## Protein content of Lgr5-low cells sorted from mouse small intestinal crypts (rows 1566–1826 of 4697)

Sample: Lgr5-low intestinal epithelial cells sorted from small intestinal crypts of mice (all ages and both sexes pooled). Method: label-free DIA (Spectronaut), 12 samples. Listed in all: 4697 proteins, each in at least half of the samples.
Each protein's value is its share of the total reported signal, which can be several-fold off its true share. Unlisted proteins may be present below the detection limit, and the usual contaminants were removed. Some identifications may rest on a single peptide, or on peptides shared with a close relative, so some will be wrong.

1566. Pfkl – ATP-dependent 6-phosphofructokinase, liver type [P12382]  81 ppm
1567. Atp1a4 – Sodium/potassium-transporting ATPase subunit alpha-4 [Q9WV27]  81 ppm
1568. Cyp2s1 – Cytochrome P450 2S1 [Q9DBX6]  81 ppm
1569. Eif4e – Eukaryotic translation initiation factor 4E [P63073]  81 ppm
1570. Prrc2c – Protein PRRC2C [Q3TLH4]  81 ppm
1571. P01631 – Ig kappa chain V-II region 26-10  81 ppm
1572. Stoml2 – Stomatin-like protein 2, mitochondrial [Q99JB2]  81 ppm
1573. Hgs – Hepatocyte growth factor-regulated tyrosine kinase substrate [Q99LI8]  80 ppm
1574. Nop58 – Nucleolar protein 58 [Q6DFW4]  80 ppm
1575. Cnn3 – Calponin-3 [Q9DAW9]  80 ppm
1576. Polr2e – DNA-directed RNA polymerases I, II, and III subunit RPABC1 [Q80UW8]  80 ppm
1577. Ecpas – Proteasome adapter and scaffold protein ECM29 [Q6PDI5]  80 ppm
1578. Gcdh – Glutaryl-CoA dehydrogenase, mitochondrial [Q60759]  80 ppm
1579. Ap1g1 – AP-1 complex subunit gamma-1 [P22892]  80 ppm
1580. Smc1a – Structural maintenance of chromosomes protein 1A [Q9CU62]  80 ppm
1581. Cd47 – Leukocyte surface antigen CD47 [Q61735]  80 ppm
1582. Ptcd3 – Small ribosomal subunit protein mS39 [Q14C51]  80 ppm
1583. Arglu1 – Arginine and glutamate-rich protein 1 [Q3UL36]  80 ppm
1584. Slc6a19 – Sodium-dependent neutral amino acid transporter B(0)AT1 [Q9D687]  80 ppm
1585. Fam98b – Protein FAM98B [Q80VD1]  79 ppm
1586. Sae1 – SUMO-activating enzyme subunit 1 [Q9R1T2]  79 ppm
1587. Ptbp3 – Polypyrimidine tract-binding protein 3 [Q8BHD7]  79 ppm
1588. Ktn1 – Kinectin [Q61595]  79 ppm
1589. Lsm2 – U6 snRNA-associated Sm-like protein LSm2 [O35900]  79 ppm
1590. Tjp3 – Tight junction protein ZO-3 [Q9QXY1]  79 ppm
1591. Rps29 – Small ribosomal subunit protein uS14 [P62274]  79 ppm
1592. Mycbp – c-Myc-binding protein [Q9EQS3]  79 ppm
1593. Mapk15 – Mitogen-activated protein kinase 15 [Q80Y86]  79 ppm, seen in 10 of 12
1594. Necap2 – Adaptin ear-binding coat-associated protein 2 [Q9D1J1]  79 ppm
1595. Picalm – Phosphatidylinositol-binding clathrin assembly protein [Q7M6Y3]  78 ppm
1596. H2-K1 – H-2 class I histocompatibility antigen, K-B alpha chain [P01901]  78 ppm
1597. Tjp1 – Tight junction protein 1 [P39447]  78 ppm
1598. Gng5 – Guanine nucleotide-binding protein G(I)/G(S)/G(O) subunit gamma-5 [Q80SZ7]  78 ppm
1599. Cpt1a – Carnitine O-palmitoyltransferase 1, liver isoform [P97742]  78 ppm
1600. Tmem30b – Cell cycle control protein 50B [Q8BHG3]  78 ppm
1601. Znf706 – Zinc finger protein 706 [Q9D115]  78 ppm
1602. Ush1c – Harmonin [Q9ES64]  78 ppm
1603. Cxadr – Coxsackievirus and adenovirus receptor homolog [P97792]  78 ppm
1604. Irf3 – Interferon regulatory factor 3 [P70671]  78 ppm
1605. Emc1 – ER membrane protein complex subunit 1 [Q8C7X2]  77 ppm
1606. Mob2 – MOB kinase activator 2 [Q8VI63]  77 ppm
1607. Tomm20 – Mitochondrial import receptor subunit TOM20 homolog [Q9DCC8]  77 ppm
1608. Mrps5 – Small ribosomal subunit protein uS5m [Q99N87]  77 ppm
1609. Tial1 – Nucleolysin TIAR [P70318]  77 ppm
1610. Srp54 – Signal recognition particle subunit SRP54 [P14576]  77 ppm
1611. Mrpl19 – Large ribosomal subunit protein bL19m [Q9D338]  77 ppm
1612. Ilvbl – 2-hydroxyacyl-CoA lyase 2 [Q8BU33]  77 ppm
1613. Itsn1 – Intersectin-1 [Q9Z0R4]  77 ppm
1614. Cops4 – COP9 signalosome complex subunit 4 [O88544]  77 ppm
1615. Mrps30 – Large ribosomal subunit protein mL65 [Q9D0G0]  77 ppm
1616. Drg2 – Developmentally-regulated GTP-binding protein 2 [Q9QXB9]  77 ppm
1617. Gadd45gip1 – Large ribosomal subunit protein mL64 [Q9CR59]  77 ppm
1618. Atp13a1 – Endoplasmic reticulum transmembrane helix translocase [Q9EPE9]  77 ppm
1619. Mbnl1 – Muscleblind-like protein 1 [Q9JKP5]  77 ppm
1620. Smarca4 – SWI/SNF-related matrix-associated actin-dependent regulator of chromatin subfamily A member 4 [Q3TKT4]  76 ppm
1621. Carmil1 – F-actin-uncapping protein LRRC16A [Q6EDY6]  76 ppm
1622. Ctss – Cathepsin S [O70370]  76 ppm
1623. Mavs – Mitochondrial antiviral-signaling protein [Q8VCF0]  76 ppm
1624. Ufl1 – E3 UFM1-protein ligase 1 [Q8CCJ3]  76 ppm
1625. Snx6 – Sorting nexin-6 [Q6P8X1]  76 ppm
1626. Rnf17 – RING finger protein 17 [Q99MV7]  76 ppm
1627. Tomm34 – Mitochondrial import receptor subunit TOM34 [Q9CYG7]  76 ppm
1628. Hspa4l – Heat shock 70 kDa protein 4L [P48722]  76 ppm
1629. Csnk1a1 – Casein kinase I isoform alpha [Q8BK63]  76 ppm
1630. Hip1r – Huntingtin-interacting protein 1-related protein [Q9JKY5]  76 ppm
1631. Ipo5 – Importin-5 [Q8BKC5]  76 ppm
1632. Pbld2 – Phenazine biosynthesis-like domain-containing protein 2 [Q9CXN7]  76 ppm
1633. Ppp2r2a – Serine/threonine-protein phosphatase 2A 55 kDa regulatory subunit B alpha isoform [Q6P1F6]  76 ppm
1634. Ndufa11 – NADH dehydrogenase [ubiquinone] 1 alpha subcomplex subunit 11 [Q9D8B4]  76 ppm
1635. Spcs1 – Signal peptidase complex subunit 1 [Q9D958]  76 ppm
1636. Hsd17b8 – (3R)-3-hydroxyacyl-CoA dehydrogenase [P50171]  75 ppm
1637. Smc4 – Structural maintenance of chromosomes protein 4 [Q8CG47]  75 ppm
1638. Smarcc2 – SWI/SNF complex subunit SMARCC2 [Q6PDG5]  75 ppm
1639. Uba2 – SUMO-activating enzyme subunit 2 [Q9Z1F9]  75 ppm
1640. Cpox – Oxygen-dependent coproporphyrinogen-III oxidase, mitochondrial [P36552]  75 ppm
1641. Hmgcs2 – Hydroxymethylglutaryl-CoA synthase, mitochondrial [P54869]  75 ppm
1642. Map4 – Microtubule-associated protein 4 [P27546]  75 ppm
1643. Tomm40 – Mitochondrial import receptor subunit TOM40 homolog [Q9QYA2]  75 ppm
1644. Mrps28 – Small ribosomal subunit protein bS1m [Q9CY16]  75 ppm
1645. Mrpl22 – Large ribosomal subunit protein uL22m [Q8BU88]  75 ppm
1646. Mrps31 – Small ribosomal subunit protein mS31 [Q61733]  75 ppm
1647. Ccdc167 – Coiled-coil domain-containing protein 167 [Q9D162]  75 ppm, seen in 11 of 12
1648. Creb1 – Cyclic AMP-responsive element-binding protein 1 [Q01147]  75 ppm
1649. Asah1 – Acid ceramidase [Q9WV54]  74 ppm
1650. Ehd1 – EH domain-containing protein 1 [Q9WVK4]  74 ppm
1651. Npc2 – NPC intracellular cholesterol transporter 2 [Q9Z0J0]  74 ppm
1652. Prpf6 – Pre-mRNA-processing factor 6 [Q91YR7]  74 ppm
1653. Opa1 – Dynamin-like GTPase OPA1, mitochondrial [P58281]  74 ppm
1654. Urod – Uroporphyrinogen decarboxylase [P70697]  74 ppm
1655. Gtf2i – General transcription factor II-I [Q9ESZ8]  74 ppm
1656. Rfc4 – Replication factor C subunit 4 [Q99J62]  74 ppm
1657. Dhrs7b – Dehydrogenase/reductase SDR family member 7B [Q99J47]  74 ppm
1658. Atp2b1 – Plasma membrane calcium-transporting ATPase 1 [G5E829]  74 ppm
1659. Taok3 – Serine/threonine-protein kinase TAO3 [Q8BYC6]  74 ppm
1660. Acad8 – Isobutyryl-CoA dehydrogenase, mitochondrial [Q9D7B6]  74 ppm
1661. Ppp5c – Serine/threonine-protein phosphatase 5 [Q60676]  74 ppm
1662. Usp39 – Ubiquitin carboxyl-terminal hydrolase 39 [Q3TIX9]  74 ppm
1663. Abi1 – Abl interactor 1 [Q8CBW3]  74 ppm
1664. Mtco1 – Cytochrome c oxidase subunit 1 [P00397]  74 ppm
1665. Rprd1b – Regulation of nuclear pre-mRNA domain-containing protein 1B [Q9CSU0]  73 ppm
1666. Pspc1 – Paraspeckle component 1 [Q8R326]  73 ppm
1667. Ubap2 – Ubiquitin-associated protein 2 [Q91VX2]  73 ppm
1668. Pof1b – Protein POF1B [Q8K4L4]  73 ppm
1669. Gsdmd – Gasdermin-D [Q9D8T2]  72 ppm
1670. Slirp – SRA stem-loop-interacting RNA-binding protein, mitochondrial [Q9D8T7]  72 ppm
1671. Rab5c – Ras-related protein Rab-5C [P35278]  72 ppm
1672. Dcakd – Dephospho-CoA kinase domain-containing protein [Q8BHC4]  72 ppm
1673. Prxl2b – Prostamide/prostaglandin F synthase [Q9DB60]  72 ppm
1674. Yars2 – Tyrosine--tRNA ligase, mitochondrial [Q8BYL4]  72 ppm
1675. Top2b – DNA topoisomerase 2-beta [Q64511]  72 ppm
1676. Map7 – Ensconsin [O88735]  72 ppm
1677. Gphn – Gephyrin [Q8BUV3]  72 ppm
1678. Ethe1 – Persulfide dioxygenase ETHE1, mitochondrial [Q9DCM0]  72 ppm
1679. Aaas – Aladin [P58742]  72 ppm
1680. Hibadh – 3-hydroxyisobutyrate dehydrogenase, mitochondrial [Q99L13]  72 ppm
1681. Aldh5a1 – Succinate-semialdehyde dehydrogenase, mitochondrial [Q8BWF0]  72 ppm
1682. Carhsp1 – Calcium-regulated heat stable protein 1 [Q9CR86]  72 ppm
1683. Ubfd1 – Ubiquitin domain-containing protein UBFD1 [Q78JW9]  72 ppm
1684. Pds5a – Sister chromatid cohesion protein PDS5 homolog A [Q6A026]  71 ppm
1685. Ddx42 – ATP-dependent RNA helicase DDX42 [Q810A7]  71 ppm
1686. Ddx46 – Probable ATP-dependent RNA helicase DDX46 [Q569Z5]  71 ppm
1687. Erbin – Erbin [Q80TH2]  71 ppm
1688. Ehd4 – EH domain-containing protein 4 [Q9EQP2]  71 ppm
1689. Nif3l1 – NIF3-like protein 1 [Q9EQ80]  71 ppm
1690. Pcyt2 – Ethanolamine-phosphate cytidylyltransferase [Q922E4]  71 ppm
1691. Usp9x – Ubiquitin carboxyl-terminal hydrolase 9X [P70398]  71 ppm
1692. Sh3gl1 – Endophilin-A2 [Q62419]  71 ppm
1693. Srpra – Signal recognition particle receptor subunit alpha [Q9DBG7]  71 ppm
1694. Prpf40a – Pre-mRNA-processing factor 40 homolog A [Q9R1C7]  71 ppm
1695. Acot8 – Acyl-coenzyme A thioesterase 8 [P58137]  71 ppm
1696. Gcat – 2-amino-3-ketobutyrate coenzyme A ligase, mitochondrial [O88986]  71 ppm
1697. Galk2 – N-acetylgalactosamine kinase [Q68FH4]  71 ppm
1698. Bcap31 – B-cell receptor-associated protein 31 [Q61335]  71 ppm
1699. Comt – Catechol O-methyltransferase [O88587]  70 ppm
1700. Ccdc47 – PAT complex subunit CCDC47 [Q9D024]  70 ppm
1701. Hectd3 – E3 ubiquitin-protein ligase HECTD3 [Q3U487]  70 ppm
1702. Epb41l2 – Band 4.1-like protein 2 [O70318]  70 ppm
1703. Arl1 – ADP-ribosylation factor-like protein 1 [P61211]  70 ppm
1704. Sf1 – Splicing factor 1 [Q64213]  70 ppm
1705. Acad11 – Acyl-CoA dehydrogenase family member 11 [Q80XL6]  70 ppm
1706. Itpr3 – Inositol 1,4,5-trisphosphate-gated calcium channel ITPR3 [P70227]  70 ppm
1707. Gorasp2 – Golgi reassembly-stacking protein 2 [Q99JX3]  70 ppm
1708. Cyrib – CYFIP-related Rac1 interactor B [Q921M7]  70 ppm
1709. Son – Protein SON [Q9QX47]  70 ppm
1710. Zdhhc13 – Palmitoyltransferase ZDHHC13 [Q9CWU2]  70 ppm
1711. Ndufa1 – NADH dehydrogenase [ubiquinone] 1 alpha subcomplex subunit 1 [O35683]  70 ppm
1712. Dhrs11 – Dehydrogenase/reductase SDR family member 11 [Q3U0B3]  70 ppm
1713. Larp4 – La-related protein 4 [Q8BWW4]  70 ppm
1714. Ptgr3 – Prostaglandin reductase-3 [Q8BGC4]  69 ppm
1715. Dpep1 – Dipeptidase 1 [P31428]  69 ppm
1716. Ndufa12 – NADH dehydrogenase [ubiquinone] 1 alpha subcomplex subunit 12 [Q7TMF3]  69 ppm
1717. H2-T3 – H-2 class I histocompatibility antigen, TLA(B) alpha chain [P14432]  69 ppm
1718. Clpp – ATP-dependent Clp protease proteolytic subunit, mitochondrial [O88696]  69 ppm
1719. Mrps26 – Small ribosomal subunit protein mS26 [Q80ZS3]  69 ppm
1720. Ndufaf2 – NADH dehydrogenase [ubiquinone] 1 alpha subcomplex assembly factor 2 [Q59J78]  69 ppm
1721. Prpsap2 – Phosphoribosyl pyrophosphate synthase-associated protein 2 [Q8R574]  69 ppm
1722. Mob1b/Mob1a – MOB kinase activator 1B [Q8BPB0]  69 ppm
1723. Mpc1 – Mitochondrial pyruvate carrier 1 [P63030]  69 ppm
1724. Eea1 – Early endosome antigen 1 [Q8BL66]  69 ppm
1725. Klk1 – Kallikrein-1 [P15947]  69 ppm
1726. Cck – Cholecystokinin [P09240]  69 ppm
1727. Poldip2 – Polymerase delta-interacting protein 2 [Q91VA6]  69 ppm
1728. Tamm41 – Phosphatidate cytidylyltransferase, mitochondrial [Q3TUH1]  69 ppm
1729. Apeh – Acylamino-acid-releasing enzyme [Q8R146]  69 ppm
1730. Cars1 – Cysteine--tRNA ligase, cytoplasmic [Q9ER72]  69 ppm
1731. Nrdc – Nardilysin [Q8BHG1]  69 ppm
1732. Mrpl16 – Large ribosomal subunit protein uL16m [Q99N93]  69 ppm
1733. Faah – Fatty-acid amide hydrolase 1 [O08914]  68 ppm
1734. Eif4a2 – Eukaryotic initiation factor 4A-II [P10630]  68 ppm
1735. Nsdhl – Sterol-4-alpha-carboxylate 3-dehydrogenase, decarboxylating [Q9R1J0]  68 ppm
1736. Mrpl4 – Large ribosomal subunit protein uL4m [Q9DCU6]  68 ppm
1737. Xrcc5 – X-ray repair cross-complementing protein 5 [P27641]  68 ppm
1738. Ace2 – Angiotensin-converting enzyme 2 [Q8R0I0]  68 ppm
1739. Cltb – Clathrin light chain B [Q6IRU5]  68 ppm
1740. Acsf3 – Malonate--CoA ligase ACSF3, mitochondrial [Q3URE1]  68 ppm
1741. Dync1li2 – Cytoplasmic dynein 1 light intermediate chain 2 [Q6PDL0]  67 ppm
1742. Atxn7l3b – Ataxin-7-like protein 3B [Q3UD01]  67 ppm
1743. Upp2 – Uridine phosphorylase 2 [Q8CGR7]  67 ppm
1744. Celf1 – CUGBP Elav-like family member 1 [P28659]  67 ppm
1745. Dr1 – Protein Dr1 [Q91WV0]  67 ppm
1746. Fam91a1 – Protein FAM91A1 [Q3UVG3]  67 ppm
1747. Mical1 – [F-actin]-monooxygenase MICAL1 [Q8VDP3]  67 ppm
1748. Clpx – ATP-dependent clpX-like chaperone, mitochondrial [Q9JHS4]  67 ppm
1749. Alg5 – Dolichyl-phosphate beta-glucosyltransferase [Q9DB25]  67 ppm
1750. Smarcb1 – SWI/SNF-related matrix-associated actin-dependent regulator of chromatin subfamily B member 1 [Q9Z0H3]  67 ppm
1751. Dgat1 – Diacylglycerol O-acyltransferase 1 [Q9Z2A7]  67 ppm
1752. Mrpl28 – Large ribosomal subunit protein bL28m [Q9D1B9]  67 ppm
1753. Atl3 – Atlastin-3 [Q91YH5]  67 ppm
1754. Itga2 – Integrin alpha-2 [Q62469]  67 ppm
1755. Lpp – Lipoma-preferred partner homolog [Q8BFW7]  66 ppm
1756. Ppm1g – Protein phosphatase 1G [Q61074]  66 ppm
1757. Mrpl39 – Large ribosomal subunit protein mL39 [Q9JKF7]  66 ppm
1758. Ppp3ca – Protein phosphatase 3 catalytic subunit alpha [P63328]  66 ppm
1759. Mrps27 – Small ribosomal subunit protein mS27 [Q8BK72]  66 ppm
1760. Mrpl45 – Large ribosomal subunit protein mL45 [Q9D0Q7]  66 ppm
1761. Sf3b4 – Splicing factor 3B subunit 4 [Q8QZY9]  66 ppm
1762. F11r – Junctional adhesion molecule A [O88792]  66 ppm
1763. Cog5 – Conserved oligomeric Golgi complex subunit 5 [Q8C0L8]  66 ppm
1764. Rpl22l1 – Ribosomal protein eL22-like 1 [Q9D7S7]  66 ppm
1765. Idi1 – Isopentenyl-diphosphate Delta-isomerase 1 [P58044]  66 ppm
1766. Coasy – Bifunctional coenzyme A synthase [Q9DBL7]  66 ppm
1767. Myg1 – MYG1 exonuclease [Q9JK81]  66 ppm
1768. Pbk – Lymphokine-activated killer T-cell-originated protein kinase [Q9JJ78]  66 ppm
1769. C1galt1 – Glycoprotein-N-acetylgalactosamine 3-beta-galactosyltransferase 1 [Q9JJ06]  66 ppm
1770. Chchd4 – Mitochondrial intermembrane space import and assembly protein 40 [Q8VEA4]  65 ppm
1771. Larp4b – La-related protein 4B [Q6A0A2]  65 ppm
1772. Dnajc7 – DnaJ homolog subfamily C member 7 [Q9QYI3]  65 ppm
1773. Chp1 – Calcineurin B homologous protein 1 [P61022]  65 ppm
1774. Sltm – SAFB-like transcription modulator [Q8CH25]  65 ppm
1775. Bche – Cholinesterase [Q03311]  65 ppm
1776. Denr – Density-regulated protein [Q9CQJ6]  65 ppm
1777. Decr2 – Peroxisomal 2,4-dienoyl-CoA reductase [(3E)-enoyl-CoA-producing] [Q9WV68]  65 ppm
1778. Sec63 – Translocation protein SEC63 homolog [Q8VHE0]  65 ppm
1779. Rab25 – Ras-related protein Rab-25 [Q9WTL2]  65 ppm
1780. Atp6v0d1 – V-type proton ATPase subunit d 1 [P51863]  65 ppm
1781. Mrps6 – Small ribosomal subunit protein bS6m [P58064]  65 ppm
1782. Tars2 – Threonine--tRNA ligase, mitochondrial [Q3UQ84]  65 ppm
1783. Tfam – Transcription factor A, mitochondrial [P40630]  64 ppm
1784. Poldip3 – Polymerase delta-interacting protein 3 [Q8BG81]  64 ppm
1785. Usp10 – Ubiquitin carboxyl-terminal hydrolase 10 [P52479]  64 ppm
1786. Rer1 – Protein RER1 [Q9CQU3]  64 ppm
1787. Llgl2 – LLGL scribble cell polarity complex component 2 [Q3TJ91]  64 ppm
1788. Mogat2 – 2-acylglycerol O-acyltransferase 2 [Q80W94]  64 ppm
1789. Qtrt2 – Queuine tRNA-ribosyltransferase accessory subunit 2 [B8ZXI1]  64 ppm
1790. Golga2 – Golgin subfamily A member 2 [Q921M4]  64 ppm
1791. Dnase1 – Deoxyribonuclease-1 [P49183]  64 ppm
1792. Gltp – Glycolipid transfer protein [Q9JL62]  64 ppm
1793. Dnajc2 – DnaJ homolog subfamily C member 2 [P54103]  64 ppm
1794. Fdx1 – Adrenodoxin, mitochondrial [P46656]  64 ppm
1795. Ccdc12 – Coiled-coil domain-containing protein 12 [Q8R344]  64 ppm
1796. Polr2c – DNA-directed RNA polymerase II subunit RPB3 [P97760]  64 ppm
1797. Irf2bp2 – Interferon regulatory factor 2-binding protein 2 [E9Q1P8]  64 ppm
1798. Nmral1 – NmrA-like family domain-containing protein 1 [Q8K2T1]  64 ppm
1799. Capn13 – Calpain-13 [Q3UW68]  64 ppm
1800. Defa29 – Alpha-defensin 29 [P17533]  64 ppm
1801. Galnt7 – N-acetylgalactosaminyltransferase 7 [Q80VA0]  63 ppm
1802. Thoc1 – THO complex subunit 1 [Q8R3N6]  63 ppm
1803. Mark2 – Serine/threonine-protein kinase MARK2 [Q05512]  63 ppm
1804. Pdzd11 – PDZ domain-containing protein 11 [Q9CZG9]  63 ppm
1805. Emc8 – ER membrane protein complex subunit 8 [O70378]  63 ppm
1806. Safb – Scaffold attachment factor B1 [D3YXK2]  63 ppm
1807. Abcb1a – ATP-dependent translocase ABCB1 [P21447]  63 ppm
1808. Bri3bp – BRI3-binding protein [Q8BXV2]  63 ppm
1809. Ap3s1 – AP-3 complex subunit sigma-1 [Q9DCR2]  63 ppm
1810. Zc3h15 – Zinc finger CCCH domain-containing protein 15 [Q3TIV5]  63 ppm
1811. H2-Ab1 – H-2 class II histocompatibility antigen, A beta chain [P14483]  63 ppm
1812. Dhx29 – ATP-dependent RNA helicase DHX29 [Q6PGC1]  63 ppm
1813. Nqo1 – NAD(P)H dehydrogenase [quinone] 1 [Q64669]  63 ppm
1814. Ttc38 – Tetratricopeptide repeat protein 38 [A3KMP2]  62 ppm
1815. Smchd1 – Structural maintenance of chromosomes flexible hinge domain-containing protein 1 [Q6P5D8]  62 ppm
1816. Eefsec – Selenocysteine-specific elongation factor [Q9JHW4]  62 ppm
1817. Nlrp6 – NACHT, LRR and PYD domains-containing protein 6 [Q91WS2]  62 ppm
1818. Abat – 4-aminobutyrate aminotransferase, mitochondrial [P61922]  62 ppm
1819. Brcc3dc – Lys-63-specific deubiquitinase BRCC36-like [Q7M757]  62 ppm
1820. Ppp6c – Serine/threonine-protein phosphatase 6 catalytic subunit [Q9CQR6]  62 ppm
1821. Nedd4 – E3 ubiquitin-protein ligase NEDD4 [P46935]  62 ppm
1822. Dkc1 – H/ACA ribonucleoprotein complex subunit DKC1 [Q9ESX5]  62 ppm
1823. Ppp6r3 – Serine/threonine-protein phosphatase 6 regulatory subunit 3 [Q922D4]  62 ppm
1824. Isoc2a – Isochorismatase domain-containing protein 2A [P85094]  62 ppm
1825. Apob – Apolipoprotein B-100 [E9Q414]  62 ppm
1826. Atp6v1e1 – V-type proton ATPase subunit E 1 [P50518]  62 ppm